## Magoh (Protein mago nashi homolog) in Rattus norvegicus

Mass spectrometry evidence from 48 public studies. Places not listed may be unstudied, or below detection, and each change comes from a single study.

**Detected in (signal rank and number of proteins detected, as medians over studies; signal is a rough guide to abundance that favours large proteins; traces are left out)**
- heart primordium: no. 690 of 7200 (1 study)
- glomerulus: no. 680 of 6200 (1 study)
- INS-1 832/13 cells: no. 510 of 3200 (1 study)
- primitive heart tube: no. 820 of 7100 (1 study)
- thymus: no. 630 of 3800 (1 study)
- kidney tubules: no. 890 of 5900 (1 study)
- INS-1E cells: no. 930 of 6300 (2 studies, 720 to 1100)
- NR8383 cells: no. 1000 of 6000 (1 study)
- atrial cardiomyocytes: no. 930 of 4400 (1 study)
- PC12 cells: no. 1000 of 3600 (3 studies, 830 to 1300)
- testis: no. 1000 of 3000 (4 studies, 960 to 2000)
- spleen: no. 1000 of 2600 (1 study)
- lung: no. 1500 of 5100 (3 studies, 1200 to 1700)
- cardiomyocytes: no. 1600 of 5500 (1 study)
- ovary: no. 1100 of 2400 (1 study)
- kidney: no. 1600 of 5100 (5 studies, 1300 to 2700)
- submandibular gland: no. 1500 of 4700 (1 study)
- cultured neuronal cells: no. 2000 of 6300 (1 study)
- liver: no. 1600 of 3300 (8 studies, middle half 1400 to 1800)
- prostate: no. 1700 of 3900 (1 study)
- brain: no. 1800 of 3900 (3 studies, 1100 to 2400)
- frontal cortex: no. 2200 of 5800 (2 studies, 1700 to 2700)
- heart ventricle: no. 1400 of 2100 (1 study)
- lateral septum: no. 1900 of 3800 (1 study)
- heart: no. 2300 of 5500 (2 studies, 2100 to 2500)
- skeletal muscle: no. 1800 of 3400 (1 study)
- bone marrow mesenchymal stromal cells: no. 2700 of 7300 (1 study)
- medial amygdala: no. 2300 of 4500 (1 study)
- heart left ventricle: no. 2100 of 3900 (1 study)
- spinal cord: no. 2600 of 5500 (4 studies, 1500 to 3600)
- cortical neurons: no. 2600 of 4700 (1 study)
- oligodendrocyte precursor cells: no. 2300 of 3400 (1 study)
- right atrium: no. 3000 of 5700 (1 study)
- left atrium: no. 3000 of 5600 (1 study)
- left ventricle: no. 3000 of 5400 (1 study)
- trigeminal ganglion: no. 2900 of 4800 (1 study)
- right ventricle: no. 3100 of 5300 (1 study)
- cerebral cortex: no. 2700 of 3900 (1 study)

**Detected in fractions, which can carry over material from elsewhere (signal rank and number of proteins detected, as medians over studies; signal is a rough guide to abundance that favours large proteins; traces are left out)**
- forebrain, nucleus: no. 66 of 850 (1 study)
- INS-1E cells, nucleus: no. 480 of 9300 (1 study)
- INS-1E cells, cytoplasm: no. 500 of 6800 (1 study)
- spermatids, manchette: no. 400 of 1700 (1 study)
- INS-1E cells, membranes: no. 2200 of 9300 (1 study)

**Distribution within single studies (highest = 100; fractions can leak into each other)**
- testis 100, spleen 91, lung 72, kidney 42, down to heart 21
- testis 100, lung 58, kidney 57, skeletal muscle 41
- fractions of INS-1E cells: nucleus 100, cytoplasm 70, whole 35, membranes 9

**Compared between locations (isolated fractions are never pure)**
- Rattus norvegicus INS-1E cells | cytoplasm vs total lysate | 1.5-fold higher (n=3)
- Rattus norvegicus INS-1E cells | membrane fraction vs total lysate | 4.8-fold lower (n=3)
- Rattus norvegicus INS-1E cells | nucleus vs total lysate | 2.6-fold higher (n=3)
- Rattus norvegicus | testis vs liver, both fresh frozen | 2.3-fold higher (n=4)
- Rattus norvegicus | testis vs kidney | 1.8-fold higher (n=4)